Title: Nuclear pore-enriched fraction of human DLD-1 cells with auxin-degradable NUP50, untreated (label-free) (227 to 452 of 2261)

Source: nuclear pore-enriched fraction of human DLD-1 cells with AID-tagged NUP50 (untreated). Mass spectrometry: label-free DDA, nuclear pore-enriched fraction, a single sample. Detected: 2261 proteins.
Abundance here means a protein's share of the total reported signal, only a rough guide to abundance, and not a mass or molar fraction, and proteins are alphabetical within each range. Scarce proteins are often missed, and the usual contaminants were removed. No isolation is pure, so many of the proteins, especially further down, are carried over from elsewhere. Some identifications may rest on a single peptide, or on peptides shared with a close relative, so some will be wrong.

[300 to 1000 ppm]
• AATF (Protein AATF) [Q9NY61] | usual location: nucleus and nucleolus
• ABLIM1 (Actin-binding LIM protein 1) [O14639] | usual location: cytoplasm and cytoskeleton
• ACTBL2 (Beta-actin-like protein 2) [Q562R1] | usual location: cytoplasm and cytoskeleton
• ACTN4 (Alpha-actinin-4) [O43707] | usual location: nucleus and cytoplasm
• ADNP (Activity-dependent neuroprotector homeobox protein) [Q9H2P0] | usual location: nucleus and chromosome
• AFDN (Afadin) [P55196] | usual location: cell junction and adherens junction
• AKAP9 (A-kinase anchor protein 9) [Q99996] | usual location: Golgi and cytoplasm
• AP2B1 (AP-2 complex subunit beta) [P63010] | usual location: cell membrane and membrane
• API5 (Apoptosis inhibitor 5) [Q9BZZ5] | usual location: nucleus and cytoplasm
• ARPC2 (Actin-related protein 2/3 complex subunit 2) [O15144] | usual location: cytoplasm and cytoskeleton
• ASH2L (Set1/Ash2 histone methyltransferase complex subunit ASH2) [Q9UBL3] | usual location: nucleus
• BAZ1A (Bromodomain adjacent to zinc finger domain protein 1A) [Q9NRL2] | usual location: nucleus
• BRD2 (Bromodomain-containing protein 2) [P25440] | usual location: nucleus and chromosome
• BRD4 (Bromodomain-containing protein 4) [O60885] | usual location: nucleus and chromosome
• CAPZA2 (F-actin-capping protein subunit alpha-2) [P47755]
• CC2D1A (Coiled-coil and C2 domain-containing protein 1A) [Q6P1N0] | usual location: cytoplasm and nucleus
• CD59 (CD59 glycoprotein) [P13987] | usual location: cell membrane and secreted
• CDH1 (Cadherin-1) [P12830] | usual location: cell junction and adherens junction
• CEBPZ (CCAAT/enhancer-binding protein zeta) [Q03701] | usual location: nucleus
• CHAMP1 (Chromosome alignment-maintaining phosphoprotein 1) [Q96JM3] | usual location: nucleus and chromosome
• CIRBP (Cold-inducible RNA-binding protein) [Q14011] | usual location: nucleus and nucleoplasm
• CLIP1 (CAP-Gly domain-containing linker protein 1) [P30622] | usual location: cytoplasm and cytoskeleton
• CLIP2 (CAP-Gly domain-containing linker protein 2) [Q9UDT6] | usual location: cytoplasm and cytoskeleton
• CLTC (Clathrin heavy chain 1) [Q00610] | usual location: cytoplasmic vesicle membrane and membrane
• CMAS (N-acylneuraminate cytidylyltransferase) [Q8NFW8] | usual location: nucleus
• CPSF2 (Cleavage and polyadenylation specificity factor subunit 2) [Q9P2I0] | usual location: nucleus
• CPSF6 (Cleavage and polyadenylation specificity factor subunit 6) [Q16630] | usual location: nucleus and nucleoplasm
• CPSF7 (Cleavage and polyadenylation specificity factor subunit 7) [Q8N684] | usual location: nucleus and cytoplasm
• CSRP1 (Cysteine and glycine-rich protein 1) [P21291] | usual location: nucleus
• CSTF1 (Cleavage stimulation factor subunit 1) [Q05048] | usual location: nucleus
• CTNNA1 (Catenin alpha-1) [P35221] | usual location: cytoplasm and cytoskeleton
• CTNNB1 (Catenin beta-1) [P35222] | usual location: cytoplasm and nucleus
• CTNND1 (Catenin delta-1) [O60716] | usual location: cell junction and adherens junction
• DBNL (Drebrin-like protein) [Q9UJU6] | usual location: cytoplasm and cytoskeleton
• DDB1 (DNA damage-binding protein 1) [Q16531] | usual location: cytoplasm and nucleus
• DDX46 (Probable ATP-dependent RNA helicase DDX46) [Q7L014] | usual location: nucleus and cajal body
• DKC1 (H/ACA ribonucleoprotein complex subunit DKC1) [O60832] | usual location: nucleus and nucleolus
• DLG1 (Disks large homolog 1) [Q12959] | usual location: cell membrane and basolateral cell membrane
• DPF2 (Zinc finger protein ubi-d4) [Q92785] | usual location: nucleus and cytoplasm
• EEF2 (Elongation factor 2) [P13639] | usual location: cytoplasm and nucleus
• EIF5B (Eukaryotic translation initiation factor 5B) [O60841] | usual location: cytoplasm
• EMG1 (Ribosomal RNA small subunit methyltransferase NEP1) [Q92979] | usual location: nucleus and nucleolus
• EP400 (E1A-binding protein p400) [Q96L91] | usual location: nucleus
• EPRS1 (Bifunctional glutamate/proline--tRNA ligase) [P07814] | usual location: cytoplasm and cytosol
• EXOSC10 (Exosome complex component 10) [Q01780] | usual location: cytoplasm and nucleus
• FAM83H (Protein FAM83H) [Q6ZRV2] | usual location: cytoplasm and cytoskeleton
• FARSB (Phenylalanine--tRNA ligase beta subunit) [Q9NSD9] | usual location: cytoplasm
• FAT1 (Protocadherin Fat 1) [Q14517] | usual location: cell membrane and nucleus
• FEN1 (Flap endonuclease 1) [P39748] | usual location: nucleus and nucleolus
• FIP1L1 (Pre-mRNA 3'-end-processing factor FIP1) [Q6UN15] | usual location: nucleus
• FLOT1 (Flotillin-1) [O75955] | usual location: cell membrane and endosome
• FXR1 (RNA-binding protein FXR1) [P51114] | usual location: cytoplasm and cytoplasmic ribonucleoprotein granule
• GATAD2A (Transcriptional repressor p66-alpha) [Q86YP4] | usual location: nucleus and chromosome
• GATAD2B (Transcriptional repressor p66-beta) [Q8WXI9] | usual location: nucleus and chromosome
• GDF15 (Growth/differentiation factor 15) [Q99988] | usual location: secreted
• GRHL2 (Grainyhead-like protein 2 homolog) [Q6ISB3] | usual location: nucleus and membrane
• GTF3C1 (General transcription factor 3C polypeptide 1) [Q12789] | usual location: nucleus
• GTF3C2 (General transcription factor 3C polypeptide 2) [Q8WUA4] | usual location: nucleus
• GTF3C4 (General transcription factor 3C polypeptide 4) [Q9UKN8] | usual location: nucleus
• HDAC1 (Histone deacetylase 1) [Q13547] | usual location: nucleus
• HDAC2 (Histone deacetylase 2) [Q92769] | usual location: nucleus and cytoplasm
• HEATR1 (HEAT repeat-containing protein 1) [Q9H583] | usual location: nucleus and nucleolus
• HNRNPLL (Heterogeneous nuclear ribonucleoprotein L-like) [Q8WVV9]
• IK (Protein Red) [Q13123] | usual location: nucleus and nucleoplasm
• KDM1A (Lysine-specific histone demethylase 1A) [O60341] | usual location: nucleus and chromosome
• KIAA1217 (Sickle tail protein homolog) [Q5T5P2] | usual location: cytoplasm and cytoskeleton
• KIF2A (Kinesin-like protein KIF2A) [O00139] | usual location: cytoplasm and cytoskeleton
• KIF2C (Kinesin-like protein KIF2C) [Q99661] | usual location: cytoplasm and cytoskeleton
• LAD1 (Ladinin-1) [O00515] | usual location: secreted and extracellular space
• LGALS3 (Galectin-3) [P17931] | usual location: cytoplasm and nucleus
• LGALS8 (Galectin-8) [O00214] | usual location: cytoplasmic vesicle and cytoplasm
• MAP2 (Microtubule-associated protein 2) [P11137] | usual location: cytoplasm and cytoskeleton
• MAP7 (Ensconsin) [Q14244] | usual location: cytoplasm and perinuclear region
• MCM3AP (Germinal-center associated nuclear protein) [O60318] | usual location: nucleus and nuclear pore complex
• MED1 (Mediator of RNA polymerase II transcription subunit 1) [Q15648] | usual location: nucleus
• MED12 (Mediator of RNA polymerase II transcription subunit 12) [Q93074] | usual location: nucleus
• MED14 (Mediator of RNA polymerase II transcription subunit 14) [O60244] | usual location: nucleus
• METAP1 (Methionine aminopeptidase 1) [P53582] | usual location: cytoplasm
• MLLT3 (Protein AF-9) [P42568] | usual location: nucleus and chromosome
• MORC2 (ATPase MORC2) [Q9Y6X9] | usual location: nucleus and cytoplasm
• MPHOSPH10 (U3 small nucleolar ribonucleoprotein protein MPP10) [O00566] | usual location: nucleus and nucleolus
• MPHOSPH8 (M-phase phosphoprotein 8) [Q99549] | usual location: nucleus and chromosome
• MRE11 (Double-strand break repair protein MRE11) [P49959] | usual location: nucleus and chromosome
• MTDH (Protein LYRIC) [Q86UE4] | usual location: endoplasmic reticulum and nucleus
• MTHFD1 (C-1-tetrahydrofolate synthase, cytoplasmic) [P11586] | usual location: cytoplasm
• MTREX (Exosome RNA helicase MTR4) [P42285] | usual location: nucleus and nucleoplasm
• MYADM (Myeloid-associated differentiation marker) [Q96S97] | usual location: membrane
• MYL6 (Myosin light polypeptide 6) [P60660]
• MYO18A (Unconventional myosin-XVIIIa) [Q92614] | usual location: Golgi and cytoplasm
• NBN (Nibrin) [O60934] | usual location: nucleus and chromosome
• NIP7 (60S ribosome subunit biogenesis protein NIP7 homolog) [Q9Y221] | usual location: nucleus and nucleolus
• NOL6 (Nucleolar protein 6) [Q9H6R4] | usual location: nucleus and nucleolus
• NUMA1 (Nuclear mitotic apparatus protein 1) [Q14980] | usual location: nucleus and nucleoplasm
• NUP107 (Nuclear pore complex protein Nup107) [P57740] | usual location: nucleus and nuclear pore complex
• NUP155 (Nuclear pore complex protein Nup155) [O75694] | usual location: nucleus and nuclear pore complex
• NUP188 (Nucleoporin NUP188) [Q5SRE5] | usual location: nucleus and nuclear pore complex
• NUP35 (Nucleoporin NUP35) [Q8NFH5] | usual location: nucleus and nuclear pore complex
• NUP37 (Nucleoporin Nup37) [Q8NFH4] | usual location: chromosome and centromere
• NUP43 (Nucleoporin Nup43) [Q8NFH3] | usual location: chromosome and centromere
• NUP50 (Nuclear pore complex protein Nup50) [Q9UKX7] | usual location: nucleus and nuclear pore complex
• NUP54 (Nucleoporin p54) [Q7Z3B4] | usual location: nucleus and nuclear pore complex
• NUP58 (Nucleoporin p58/p45) [Q9BVL2] | usual location: nucleus and nuclear pore complex
• NUP88 (Nuclear pore complex protein Nup88) [Q99567] | usual location: nucleus and nuclear pore complex
• NXF1 (Nuclear RNA export factor 1) [Q9UBU9] | usual location: nucleus and nucleoplasm
• OCLN (Occludin) [Q16625] | usual location: cell membrane and cell junction
• PBRM1 (Protein polybromo-1) [Q86U86] | usual location: nucleus
• PCBP1 (Poly(rC)-binding protein 1) [Q15365] | usual location: nucleus and cytoplasm
• PDS5B (Sister chromatid cohesion protein PDS5 homolog B) [Q9NTI5] | usual location: nucleus
• PHLDB2 (Pleckstrin homology-like domain family B member 2) [Q86SQ0] | usual location: cytoplasm and cell cortex
• PKM (Pyruvate kinase PKM) [P14618] | usual location: cytoplasm and nucleus
• PKP3 (Plakophilin-3) [Q9Y446] | usual location: nucleus and cell junction
• PLRG1 (Pleiotropic regulator 1) [O43660] | usual location: nucleus
• PNKP (Bifunctional polynucleotide phosphatase/kinase) [Q96T60] | usual location: nucleus and chromosome
• POF1B (Protein POF1B) [Q8WVV4] | usual location: cell junction and tight junction
• POGZ (Pogo transposable element with ZNF domain) [Q7Z3K3] | usual location: nucleus and chromosome
• POLR1A (DNA-directed RNA polymerase I subunit RPA1) [O95602] | usual location: nucleus and nucleolus
• PPIG (Peptidyl-prolyl cis-trans isomerase G) [Q13427] | usual location: nucleus
• PPP1R10 (Serine/threonine-protein phosphatase 1 regulatory subunit 10) [Q96QC0] | usual location: nucleus and chromosome
• PPP1R12A (Protein phosphatase 1 regulatory subunit 12A) [O14974] | usual location: cytoplasm and cytoskeleton
• PRDX1 (Peroxiredoxin-1) [Q06830] | usual location: cytoplasm and melanosome
• PRKAR2A (cAMP-dependent protein kinase type II-alpha regulatory subunit) [P13861] | usual location: cytoplasm and cell membrane
• PRP4K (Serine/threonine-protein kinase PRP4 homolog) [Q13523] | usual location: nucleus and chromosome
• PRPF4 (U4/U6 small nuclear ribonucleoprotein Prp4) [O43172] | usual location: nucleus
• PRSS23 (Serine protease 23) [O95084] | usual location: secreted
• PUF60 (Poly(U)-binding-splicing factor PUF60) [Q9UHX1] | usual location: nucleus
• RAD21 (Double-strand-break repair protein rad21 homolog) [O60216] | usual location: nucleus and chromosome
• RANGAP1 (Ran GTPase-activating protein 1) [P46060] | usual location: cytoplasm and nucleus
• RBBP6 (E3 ubiquitin-protein ligase RBBP6) [Q7Z6E9] | usual location: nucleus and nucleolus
• RBM15 (RNA-binding protein 15) [Q96T37] | usual location: nucleus and nucleoplasm
• RBM26 (RNA-binding protein 26) [Q5T8P6]
• RBM39 (RNA-binding protein 39) [Q14498] | usual location: nucleus
• RCC1 (Regulator of chromosome condensation) [P18754] | usual location: nucleus and chromosome
• RFC1 (Replication factor C subunit 1) [P35251] | usual location: nucleus
• RIF1 (Telomere-associated protein RIF1) [Q5UIP0] | usual location: nucleus and chromosome
• RPL4 (Large ribosomal subunit protein uL4) [P36578] | usual location: cytoplasm
• RPS3A (Small ribosomal subunit protein eS1) [P61247] | usual location: cytoplasm and nucleus
• RPSA (Small ribosomal subunit protein uS2) [P08865] | usual location: cell membrane and cytoplasm
• RTCB (RNA-splicing ligase RtcB homolog) [Q9Y3I0] | usual location: nucleus and cytoplasm
• RUVBL2 (RuvB-like 2) [Q9Y230] | usual location: nucleus and nucleoplasm
• SAP18 (Histone deacetylase complex subunit SAP18) [O00422] | usual location: nucleus and cytoplasm
• SEC13 (Protein SEC13 homolog) [P55735] | usual location: cytoplasmic vesicle and copii-coated vesicle membrane
• SEH1L (Nucleoporin SEH1) [Q96EE3] | usual location: chromosome and centromere
• SEPTIN10 (Septin-10) [Q9P0V9] | usual location: cytoplasm and cytoskeleton
• SEPTIN8 (Septin-8) [Q92599] | usual location: cytoplasm and cytoskeleton
• SERBP1 (SERPINE1 mRNA-binding protein 1) [Q8NC51] | usual location: cytoplasm and nucleus
• SMARCA4 (SWI/SNF-related matrix-associated actin-dependent regulator of chromatin subfamily A member 4) [P51532] | usual location: nucleus
• SMC6 (Structural maintenance of chromosomes protein 6) [Q96SB8] | usual location: nucleus and chromosome
• SMU1 (WD40 repeat-containing protein SMU1) [Q2TAY7] | usual location: cytoplasm and nucleus
• SND1 (Staphylococcal nuclease domain-containing protein 1) [Q7KZF4] | usual location: cytoplasm and nucleus
• SNRPA (U1 small nuclear ribonucleoprotein A) [P09012] | usual location: nucleus
• SNRPC (U1 small nuclear ribonucleoprotein C) [P09234] | usual location: nucleus
• SNRPD3 (Small nuclear ribonucleoprotein Sm D3) [P62318] | usual location: cytoplasm and cytosol
• SRSF1 (Serine/arginine-rich splicing factor 1) [Q07955] | usual location: cytoplasm and nucleus
• SUPT5H (Transcription elongation factor SPT5) [O00267] | usual location: nucleus
• SUPT6H (Transcription elongation factor SPT6) [Q7KZ85] | usual location: nucleus
• TAF5 (Transcription initiation factor TFIID subunit 5) [Q15542] | usual location: nucleus
• TASOR (Protein TASOR) [Q9UK61] | usual location: nucleus and chromosome
• TCERG1 (Transcription elongation regulator 1) [O14776] | usual location: nucleus
• THOC3 (THO complex subunit 3) [Q96J01] | usual location: nucleus
• THOC5 (THO complex subunit 5) [Q13769] | usual location: nucleus and cytoplasm
• THOC6 (THO complex subunit 6) [Q86W42] | usual location: nucleus
• TMOD3 (Tropomodulin-3) [Q9NYL9] | usual location: cytoplasm and cytoskeleton
• TMPO (c("Lamina-associated polypeptide 2, isoforms beta/gamma) [ENSG00000120802]
• TPX2 (Targeting protein for Xklp2) [Q9ULW0] | usual location: nucleus and cytoplasm
• TRIM25 (E3 ubiquitin/ISG15 ligase TRIM25) [Q14258] | usual location: cytoplasm and stress granule
• TRIM28 (Transcription intermediary factor 1-beta) [Q13263] | usual location: nucleus
• TWF1 (Twinfilin-1) [Q12792] | usual location: cytoplasm and cytoskeleton
• U2AF2 (Splicing factor U2AF 65 kDa subunit) [P26368] | usual location: nucleus
• UBAP2L (Ubiquitin-associated protein 2-like) [Q14157] | usual location: nucleus and chromosome
• USP39 (Ubiquitin carboxyl-terminal hydrolase 39) [Q53GS9] | usual location: nucleus
• UTP4 (U3 small nucleolar RNA-associated protein 4 homolog) [Q969X6] | usual location: nucleus and nucleolus
• VRK1 (Serine/threonine-protein kinase VRK1) [Q99986] | usual location: nucleus and cytoplasm
• WDR1 (WD repeat-containing protein 1) [O75083] | usual location: cytoplasm and cytoskeleton
• WDR33 (pre-mRNA 3' end processing protein WDR33) [Q9C0J8] | usual location: nucleus
• WDR5 (WD repeat-containing protein 5) [P61964] | usual location: nucleus
• WDR82 (WD repeat-containing protein 82) [Q6UXN9] | usual location: nucleus and chromosome
• XRCC1 (DNA repair protein XRCC1) [P18887] | usual location: nucleus and chromosome
• XRCC5 (X-ray repair cross-complementing protein 5) [P13010] | usual location: nucleus and nucleolus
• XRCC6 (X-ray repair cross-complementing protein 6) [P12956] | usual location: nucleus and chromosome
• YLPM1 (YLP motif-containing protein 1) [P49750] | usual location: nucleus
• ZC3H11A (Zinc finger CCCH domain-containing protein 11A) [O75152] | usual location: nucleus
• ZFR (Zinc finger RNA-binding protein) [Q96KR1] | usual location: nucleus and cytoplasm
• ZMYM2 (Zinc finger MYM-type protein 2) [Q9UBW7] | usual location: nucleus
• ZMYND8 (MYND-type zinc finger-containing chromatin reader ZMYND8) [Q9ULU4] | usual location: nucleus and chromosome
• ZNF185 (Zinc finger protein 185) [O15231] | usual location: cytoplasm and cytoskeleton
• ZNF207 (BUB3-interacting and GLEBS motif-containing protein ZNF207) [O43670] | usual location: nucleus and chromosome

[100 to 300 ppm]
• ADAR (Double-stranded RNA-specific adenosine deaminase) [P55265] | usual location: cytoplasm and nucleus
• AKAP2 (A-kinase anchor protein 2) [ENSG00000241978]
• AP2A1 (AP-2 complex subunit alpha-1) [O95782] | usual location: cell membrane and membrane
• ATAD2 (ATPase family AAA domain-containing protein 2) [Q6PL18] | usual location: nucleus
• BMS1 (Ribosome biogenesis protein BMS1 homolog) [Q14692] | usual location: nucleus and nucleolus
• BPTF (Nucleosome-remodeling factor subunit BPTF) [Q12830] | usual location: cytoplasm and nucleus
• CBX3 (Chromobox protein homolog 3) [Q13185] | usual location: nucleus
• DDX18 (ATP-dependent RNA helicase DDX18) [Q9NVP1] | usual location: nucleus and nucleolus
• DDX47 (Probable ATP-dependent RNA helicase DDX47) [Q9H0S4] | usual location: nucleus and nucleolus
• DNAJA3 (DnaJ homolog subfamily A member 3, mitochondrial) [Q96EY1] | usual location: mitochondrion and cytoplasm
• ITGB4 (Integrin beta-4) [P16144] | usual location: cell membrane and cell junction
• KDM2A (Lysine-specific demethylase 2A) [Q9Y2K7] | usual location: nucleus and nucleoplasm
• KIF4A (Chromosome-associated kinesin KIF4A) [O95239] | usual location: nucleus and cytoplasm
• LRRC59 (Leucine-rich repeat-containing protein 59) [Q96AG4] | usual location: microsome membrane and endoplasmic reticulum
• LYAR (Cell growth-regulating nucleolar protein) [Q9NX58] | usual location: nucleus and nucleolus
• NOL10 (Nucleolar protein 10) [Q9BSC4] | usual location: nucleus and nucleolus
• NSD3 (Histone-lysine N-methyltransferase NSD3) [Q9BZ95] | usual location: nucleus and chromosome
• PATJ (InaD-like protein) [Q8NI35] | usual location: cell junction and tight junction
• PCNT (Pericentrin) [O95613] | usual location: cytoplasm and cytoskeleton
• PHF6 (PHD finger protein 6) [Q8IWS0] | usual location: nucleus and nucleolus
• PLS1 (Plastin-1) [Q14651] | usual location: cytoplasm and cell projection
• PPHLN1 (Periphilin-1) [Q8NEY8] | usual location: nucleus and cytoplasm
• PYCR1 (Pyrroline-5-carboxylate reductase 1, mitochondrial) [P32322] | usual location: mitochondrion
• RAD23B (UV excision repair protein RAD23 homolog B) [P54727] | usual location: nucleus and cytoplasm
• RBBP5 (Retinoblastoma-binding protein 5) [Q15291] | usual location: nucleus
• RBM33 (RNA-binding protein 33) [Q96EV2] | usual location: nucleus and cytoplasm
• RDX (Radixin) [P35241] | usual location: cell membrane and cytoplasm
• RNF20 (E3 ubiquitin-protein ligase BRE1A) [Q5VTR2] | usual location: nucleus
• SH3KBP1 (SH3 domain-containing kinase-binding protein 1) [Q96B97] | usual location: cytoplasm and cytoskeleton
• SLTM (SAFB-like transcription modulator) [Q9NWH9] | usual location: nucleus
• SMARCA2 (SWI/SNF-related matrix-associated actin-dependent regulator of chromatin subfamily A member 2) [P51531] | usual location: nucleus
• SMARCD2 (SWI/SNF-related matrix-associated actin-dependent regulator of chromatin subfamily D member 2) [Q92925] | usual location: nucleus
• SRBD1 (S1 RNA-binding domain-containing protein 1) [Q8N5C6]
• SRRT (Serrate RNA effector molecule homolog) [Q9BXP5] | usual location: nucleus and nucleoplasm
• SRSF7 (Serine/arginine-rich splicing factor 7) [Q16629] | usual location: nucleus and cytoplasm
• TMEM209 (Transmembrane protein 209) [Q96SK2] | usual location: membrane and nucleus
• UTP15 (U3 small nucleolar RNA-associated protein 15 homolog) [Q8TED0] | usual location: nucleus and nucleolus
• WBP11 (WW domain-binding protein 11) [Q9Y2W2] | usual location: nucleus and cytoplasm
• WDR75 (WD repeat-containing protein 75) [Q8IWA0] | usual location: nucleus and nucleolus
• XRN2 (5'-3' exoribonuclease 2) [Q9H0D6] | usual location: nucleus and nucleolus